UTP11 – U3 small nucleolar RNA-associated protein 11 in Chlorocebus sabaeus

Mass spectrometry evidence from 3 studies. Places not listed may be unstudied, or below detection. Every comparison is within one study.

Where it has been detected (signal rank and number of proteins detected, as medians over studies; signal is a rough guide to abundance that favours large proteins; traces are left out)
- Vero E6 cells	#1600 of 5100 (2 studies, 850 to 2400)
- Vero E6 cells (Chlorocebus sabaeus with Severe acute respiratory syndrome coronavirus 2)	#1700 of 5200 (2 studies, 970 to 2500)
- COS-7 cells	#3700 of 7900 (1 study)